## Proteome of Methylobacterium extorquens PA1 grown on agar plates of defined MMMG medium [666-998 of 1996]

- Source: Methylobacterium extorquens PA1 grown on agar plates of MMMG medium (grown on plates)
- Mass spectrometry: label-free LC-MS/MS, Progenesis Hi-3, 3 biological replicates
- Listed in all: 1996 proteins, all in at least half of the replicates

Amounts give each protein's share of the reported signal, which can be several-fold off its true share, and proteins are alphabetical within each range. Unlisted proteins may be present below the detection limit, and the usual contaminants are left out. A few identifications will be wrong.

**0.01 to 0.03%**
- AT5G05720.1 (RNA-binding (RRM/RBD/RNP motifs) family protein)
- WP_003596249.1 (hypothetical protein)
- WP_003596251.1 (peptide chain release factor 3)
- WP_003597124.1 (preprotein translocase subunit SecY)
- WP_003597164.1 (hypothetical protein)
- WP_003597167.1 (hypothetical protein)
- WP_003597189.1 (hypothetical protein)
- WP_003597383.1 (cation acetate symporter)
- WP_003597522.1 (biotin synthase)
- WP_003597598.1 (DNA-binding response regulator)
- WP_003597646.1 (3',5'-cyclic-nucleotide phosphodiesterase)
- WP_003597672.1 (type 11 methyltransferase)
- WP_003597946.1 (glycogen debranching enzyme)
- WP_003598011.1 (integration host factor subunit alpha)
- WP_003598014.1 (4-aminobutyrate aminotransferase)
- WP_003598035.1 (UMP kinase)
- WP_003598085.1 (PTS IIA-like nitrogen-regulatory protein PtsN)
- WP_003598100.1 (hypothetical protein)
- WP_003598168.1 (ABC transporter ATP-binding protein)
- WP_003598184.1 (NADH:ubiquinone oxidoreductase subunit J)
- WP_003598186.1 (NADH-quinone oxidoreductase subunit I)
- WP_003598227.1 (hypothetical protein)
- WP_003598580.1 (guanylate kinase)
- WP_003598599.1 (hypothetical protein)
- WP_003598607.1 (carbon starvation protein A)
- WP_003600226.1 (urease subunit alpha)
- WP_003600443.1 (transcriptional regulator)
- WP_003600598.1 (glutamate 5-kinase)
- WP_003600665.1 (GMP synthase)
- WP_003600786.1 (phosphate ABC transporter ATP-binding protein)
- WP_003600805.1 (hypothetical protein)
- WP_003600858.1 (hypothetical protein)
- WP_003601206.1 (trehalose-6-phosphate synthase)
- WP_003601213.1 (hypothetical protein)
- WP_003601237.1 (multidrug transporter)
- WP_003601380.1 (hypothetical protein)
- WP_003601630.1 (hypothetical protein)
- WP_003601801.1 (hypothetical protein)
- WP_003601863.1 (porin)
- WP_003601878.1 (heat-shock protein IbpA)
- WP_003602066.1 (cyclic nucleotide-binding protein)
- WP_003602407.1 (glycosyl transferase family 1)
- WP_003602562.1 (cobalamin biosynthesis protein CobW)
- WP_003602801.1 (hypothetical protein)
- WP_003602805.1 (protein tolB)
- WP_003602992.1 (hypothetical protein)
- WP_003603193.1 (hypothetical protein)
- WP_003603430.1 (hypothetical protein)
- WP_003603570.1 (transcriptional regulator)
- WP_003603687.1 (acetyl-CoA carboxylase carboxyltransferase subunit alpha)
- WP_003603900.1 (repressor LexA)
- WP_003603986.1 (transcriptional regulator)
- WP_003604034.1 (squalene-hopene cyclase)
- WP_003604125.1 (hypothetical protein)
- WP_003604234.1 (hypothetical protein)
- WP_003604393.1 (hypothetical protein)
- WP_003604522.1 (two-component system response regulator)
- WP_003604644.1 (hypothetical protein)
- WP_003604678.1 (transcriptional regulator)
- WP_003604958.1 (glucose-6-phosphate dehydrogenase)
- WP_003605051.1 (formate dehydrogenase)
- WP_003605378.1 (MarR family transcriptional regulator)
- WP_003605391.1 (hypothetical protein)
- WP_003605408.1 (hypothetical protein)
- WP_003605472.1 (molecular chaperone DnaJ)
- WP_003605631.1 (D-3-phosphoglycerate dehydrogenase)
- WP_003605770.1 (hypothetical protein)
- WP_003606019.1 (HPr kinase)
- WP_003606313.1 (YihA family ribosome biogenesis GTP-binding protein)
- WP_003606334.1 (heavy metal transporter)
- WP_003606427.1 (hypothetical protein)
- WP_003606929.1 (metallothionein)
- WP_003607557.1 (hypothetical protein)
- WP_004446367.1 (cysteine desulfurase)
- WP_004446461.1 (cyclic nucleotide-binding protein)
- WP_004446663.1 (hypothetical protein)
- WP_004446824.1 (pyridine nucleotide-disulfide oxidoreductase)
- WP_004447263.1 (nitrogen regulatory protein P-II 1)
- WP_012251830.1 (chromosomal replication initiation protein DnaA)
- WP_012252001.1 (23S rRNA (guanosine(2251)-2'-O)-methyltransferase RlmB)
- WP_012252009.1 (glycosyl transferase family 1)
- WP_012252090.1 (pseudouridine synthase)
- WP_012252108.1 (peptidase S9)
- WP_012252119.1 (hypothetical protein)
- WP_012252136.1 (nitrate/sulfonate/bicarbonate ABC transporter ATP-binding protein)
- WP_012252143.1 (prephenate dehydratase)
- WP_012252199.1 (rRNA (cytidine-2'-O-)-methyltransferase)
- WP_012252356.1 (hypothetical protein)
- WP_012252357.1 (invasion associated locus B family protein)
- WP_012252412.1 (S-methyl-5-thioribose-1-phosphate isomerase)
- WP_012252418.1 (hypothetical protein)
- WP_012252421.1 (coproporphyrinogen III oxidase)
- WP_012252548.1 (membrane protein)
- WP_012252576.1 (glycine cleavage system protein T)
- WP_012252594.1 (malonyl-CoA synthase)
- WP_012252618.1 (NUDIX hydrolase)
- WP_012252619.1 (hypothetical protein)
- WP_012252624.1 (nicotinate-nucleotide--dimethylbenzimidazole phosphoribosyltransferase)
- WP_012252629.1 (ribonuclease T(2))
- WP_012252664.1 (polyisoprenoid-binding protein)
- WP_012252687.1 (amino acid decarboxylase)
- WP_012252722.1 (type 11 methyltransferase)
- WP_012252753.1 (NADH-quinone oxidoreductase subunit L)
- WP_012252843.1 (hypothetical protein)
- WP_012252844.1 (hypothetical protein)
- WP_012252869.1 (serine-type D-Ala-D-Ala carboxypeptidase)
- WP_012252875.1 (GlcNAc-PI de-N-acetylase)
- WP_012252877.1 (hypothetical protein)
- WP_012252883.1 (pyridoxamine 5'-phosphate oxidase)
- WP_012252887.1 (hypothetical protein)
- WP_012252889.1 (flagellar protein)
- WP_012252891.1 (hypothetical protein)
- WP_012252899.1 (myristoyl transferase)
- WP_012252903.1 (septation inhibitor protein)
- WP_012252941.1 (urease subunit alpha)
- WP_012252953.1 (hypothetical protein)
- WP_012252970.1 (amino acid ABC transporter substrate-binding protein)
- WP_012253002.1 (glycosyl transferase family 1)
- WP_012253060.1 (precorrin-8X methylmutase)
- WP_012253087.1 (ferrochelatase)
- WP_012253113.1 (haloacid dehalogenase)
- WP_012253180.1 (YggS family pyridoxal phosphate enzyme)
- WP_012253189.1 (hypothetical protein)
- WP_012253191.1 (histidinol-phosphate transaminase)
- WP_012253197.1 (methylenetetrahydrofolate reductase)
- WP_012253215.1 (amylo-alpha-1,6-glucosidase)
- WP_012253325.1 (ABC transporter)
- WP_012253334.1 (1-acyl-sn-glycerol-3-phosphate acyltransferase)
- WP_012253347.1 (quinoprotein dehydrogenase-associated SoxYZ-like carrier)
- WP_012253356.1 (diaminopimelate decarboxylase)
- WP_012253368.1 (carboxymethylenebutenolidase)
- WP_012253376.1 (hypothetical protein)
- WP_012253377.1 (coenzyme PQQ synthesis protein E)
- WP_012253393.1 (hypothetical protein)
- WP_012253404.1 (TonB-dependent receptor)
- WP_012253485.1 (NAD-dependent dehydratase)
- WP_012253488.1 (hypothetical protein)
- WP_012253490.1 (8-amino-7-oxononanoate synthase)
- WP_012253492.1 (UDP-glucose 6-dehydrogenase)
- WP_012253500.1 (propionyl-CoA synthetase)
- WP_012253506.1 (hypothetical protein)
- WP_012253525.1 (hypothetical protein)
- WP_012253535.1 (ketohydroxyglutarate aldolase)
- WP_012253570.1 (phosphate acyltransferase)
- WP_012253571.1 (3-oxoacyl-ACP synthase)
- WP_012253579.1 (RNA degradosome polyphosphate kinase)
- WP_012253585.1 (zinc metalloprotease)
- WP_012253588.1 (2-octaprenyl-6-methoxyphenyl hydroxylase)
- WP_012253603.1 (dihydroorotate dehydrogenase 2)
- WP_012253664.1 (type I methionyl aminopeptidase)
- WP_012253694.1 (NADP-dependent oxidoreductase)
- WP_012253698.1 (oxidoreductase)
- WP_012253715.1 (pyridoxine 5'-phosphate synthase)
- WP_012253726.1 (RNA pyrophosphohydrolase)
- WP_012253746.1 (glutathione-dependent formaldehyde dehydrogenase)
- WP_012253771.1 (photosystem reaction center subunit H)
- WP_012253801.1 (thiamine phosphate synthase)
- WP_012253817.1 (hypothetical protein)
- WP_012253841.1 (multicopper oxidase)
- WP_012253895.1 (DNA polymerase I)
- WP_012253919.1 (hypothetical protein)
- WP_012253958.1 (imidazole glycerol phosphate synthase subunit HisH)
- WP_012253969.1 (MFS transporter)
- WP_012254021.1 (chemotaxis sensory transducer)
- WP_012254026.1 (hypothetical protein)
- WP_012254048.1 (hypothetical protein)
- WP_012254049.1 (2-isopropylmalate synthase)
- WP_012254051.1 (hypothetical protein)
- WP_012254083.1 (1,4-alpha-glucan-branching protein)
- WP_012254084.1 (4-alpha-glucanotransferase)
- WP_012254125.1 (histidine kinase)
- WP_012254136.1 (hypothetical protein)
- WP_012254142.1 (7-cyano-7-deazaguanine reductase)
- WP_012254147.1 (hypothetical protein)
- WP_012254173.1
- WP_012254178.1 (hypothetical protein)
- WP_012254201.1 (photosystem reaction center subunit H)
- WP_012254248.1 (ribonuclease D)
- WP_012254293.1 (2-deoxyribose-5-phosphate aldolase)
- WP_012254301.1 (leucyl aminopeptidase)
- WP_012254353.1 (SlyX family protein)
- WP_012254394.1 (CHAD domain-containing protein)
- WP_012254404.1 (class I poly(R)-hydroxyalkanoic acid synthase)
- WP_012254434.1 (oxidoreductase)
- WP_012254437.1 (tRNA-specific adenosine deaminase)
- WP_012254445.1 (RNA methyltransferase)
- WP_012254450.1 (2-hydroxy-acid oxidase)
- WP_012254470.1 (elongation factor 3)
- WP_012254471.1 (porin)
- WP_012254486.1 (phosphate starvation protein PhoH)
- WP_012254499.1 (acetaldehyde dehydrogenase)
- WP_012254543.1 (UDP-glucose 4-epimerase GalE)
- WP_012254574.1 (tRNA (guanosine(46)-N7)-methyltransferase TrmB)
- WP_012254579.1 (dihydroorotase)
- WP_012254592.1 (MexE family multidrug efflux RND transporter periplasmic adaptor subunit)
- WP_012254594.1 (hypothetical protein)
- WP_012254595.1 (O-acetylhomoserine aminocarboxypropyltransferase)
- WP_012254651.1 (beta-hexosaminidase)
- WP_012254665.1 (IMP dehydrogenase)
- WP_012254689.1 (phytoene desaturase)
- WP_012254693.1 (hypothetical protein)
- WP_012254734.1 (heat-shock protein Hsp20)
- WP_012254736.1 (universal stress protein A)
- WP_012254827.1 (membrane protein)
- WP_012254837.1 (hypothetical protein)
- WP_012254850.1 (hypothetical protein)
- WP_012254870.1 (long-chain-fatty-acid--CoA ligase)
- WP_012254904.1 (glucose-1-phosphate thymidylyltransferase)
- WP_012254917.1 (hypothetical protein)
- WP_012254970.1 (N-acetyltransferase GCN5)
- WP_012254974.1 (pyrroline-5-carboxylate reductase)
- WP_012255014.1 (hypothetical protein)
- WP_012255111.1 (oxidoreductase)
- WP_012255134.1 (ABC transporter)
- WP_012255185.1 (membrane protein)
- WP_012255187.1 (NAD(+) synthase)
- WP_012255203.1 (hypothetical protein)
- WP_012255243.1 (carbonic anhydrase)
- WP_012255266.1 (phosphoglucomutase)
- WP_012255295.1 (transcription-repair coupling factor)
- WP_012255313.1 (LuxR family transcriptional regulator)
- WP_012255325.1 (dehydrogenase)
- WP_012255347.1
- WP_012255364.1 (cystathionine beta-lyase)
- WP_012255405.1 (hypothetical protein)
- WP_012255411.1 (folate-binding protein)
- WP_012255418.1 (RNA methyltransferase)
- WP_012255434.1 (L-asparaginase)
- WP_012255439.1 (cytochrome ubiquinol oxidase subunit II)
- WP_012255442.1 (RND transporter)
- WP_012255495.1 (glucokinase)
- WP_012255498.1 (serine hydrolase)
- WP_012255549.1 (hypothetical protein)
- WP_012255560.1 (50S ribosomal protein L11 methyltransferase)
- WP_012255561.1 (Xaa-Pro aminopeptidase)
- WP_012255587.1 (glycosyl transferase family 1)
- WP_012255598.1 (hypothetical protein)
- WP_012255605.1 (phosphoenolpyruvate carboxylase)
- WP_012255622.1 (hypothetical protein)
- WP_012255628.1 (histidinol-phosphatase)
- WP_012255643.1 (hypothetical protein)
- WP_012255690.1
- WP_012255694.1 (UDP-N-acetylmuramoylalanine--D-glutamate ligase)
- WP_012255721.1 (anthranilate synthase component I)
- WP_012255723.1 (glutamine amidotransferase)
- WP_012255725.1 (indole-3-glycerol-phosphate synthase)
- WP_012255738.1 (tartrate dehydrogenase)
- WP_012255858.1 (6-phosphogluconate dehydrogenase)
- WP_012255870.1 (tol-pal system protein YbgF)
- WP_012255875.1 (hydroxymethylbilane synthase)
- WP_012753162.1 (chemotaxis sensory transducer)
- WP_012778997.1 (ATPase/protein kinase)
- WP_015822123.1 (malate:quinone oxidoreductase)
- WP_015951539.1 (hypothetical protein)
- WP_041358388.1 (ATP-dependent protease subunit HslV)
- WP_041358640.1 (S26 family signal peptidase)
- WP_041358658.1 (PhnA-like protein)
- WP_042508662.1 (hypothetical protein)
- WP_042508676.1 (dehydratase)
- WP_042508685.1 (hypothetical protein)
- WP_042508707.1 (hypothetical protein)
- WP_042508745.1 (elongation factor 4)
- WP_042508773.1 (gamma carbonic anhydrase family protein)
- WP_042508780.1 (energy transducer TonB)
- WP_042508794.1 (universal stress protein UspA)
- WP_042508859.1 (hypothetical protein)
- WP_042508866.1 (hypothetical protein)
- WP_042508879.1 (aspartate aminotransferase family protein)
- WP_042508884.1 (lysine--tRNA ligase)
- WP_042508922.1 (hypothetical protein)
- WP_042508978.1 (excinuclease ABC subunit A)
- WP_042509023.1 (acriflavin resistance protein)
- WP_042509097.1 (FkbM family methyltransferase)
- WP_042509101.1 (hypothetical protein)
- WP_042509177.1 (hypothetical protein)
- WP_042509209.1 (acetoin utilization protein)
- ZZ_FGCZCont0146

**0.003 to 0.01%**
- WP_003597644.1 (hypothetical protein)
- WP_003597969.1 (ABC transporter)
- WP_003598253.1 (hypothetical protein)
- WP_003601299.1 (protein-export membrane protein SecF)
- WP_003601462.1 (chromosome partitioning protein ParA)
- WP_003601510.1 (peptidoglycan-associated lipoprotein)
- WP_003602221.1 (precorrin-2 C(20)-methyltransferase)
- WP_003602684.1 (flagellar motor protein MotA)
- WP_003606160.1 (hypothetical protein)
- WP_012252071.1 (hypothetical protein)
- WP_012252222.1 (lactoylglutathione lyase)
- WP_012252316.1 (hypothetical protein)
- WP_012252608.1 (hypothetical protein)
- WP_012252615.1 (glutamate--cysteine ligase)
- WP_012252620.1 (hypothetical protein)
- WP_012252625.1 (aldehyde oxidase)
- WP_012252631.1 (hypothetical protein)
- WP_012252632.1 (FAD-binding protein)
- WP_012252692.1 (histidine kinase)
- WP_012252729.1 (precorrin-4 C(11)-methyltransferase)
- WP_012252916.1 (methylmalonate-semialdehyde dehydrogenase (acylating))
- WP_012252952.1 (hypothetical protein)
- WP_012252991.1 (cytochrome bd oxidase subunit I)
- WP_012253171.1 (hypothetical protein)
- WP_012253498.1 (exodeoxyribonuclease III)
- WP_012253569.1 (metal-binding protein)
- WP_012253736.1 (hypothetical protein)
- WP_012253812.1 (NAD(P)-dependent oxidoreductase)
- WP_012254141.1 (membrane protein)
- WP_012254205.1 (cystathionine gamma-synthase)
- WP_012254429.1 (photosystem reaction center subunit H)
- WP_012254501.1 (uroporphyrin-III C-methyltransferase)
- WP_012254541.1 (hypothetical protein)
- WP_012254546.1 (glutaredoxin 3)
- WP_012254921.1 (hypothetical protein)
- WP_012255023.1 (serine peptidase)
- WP_012255069.1 (transcription elongation factor)
- WP_012255252.1 (circadian clock protein KaiB)
- WP_012255278.1 (hypothetical protein)
- WP_012255283.1 (MxaA protein)
- WP_012255284.1 (hypothetical protein)
- WP_012255352.1 (enoyl-CoA hydratase)
- WP_012255403.1 (pyridoxamine 5'-phosphate oxidase)
- WP_012255767.1 (hypothetical protein)
- WP_012752276.1 (hypothetical protein)
- WP_041358621.1 (hypothetical protein)
- WP_042508682.1 (MFS transporter)
- WP_042508798.1 (ABC transporter substrate-binding protein)
- WP_042508857.1 (phosphoribosyl-ATP pyrophosphatase)
- WP_042508912.1 (hypothetical protein)
- WP_042508956.1 (glucan biosynthesis protein D)
- WP_042509041.1 (ABC transporter)
- WP_042509148.1 (septation inhibitor protein)
- WP_042509158.1 (3-dehydroquinate synthase)
- WP_042509166.1 (hypothetical protein)
- WP_042509270.1 (phosphoglycerate mutase)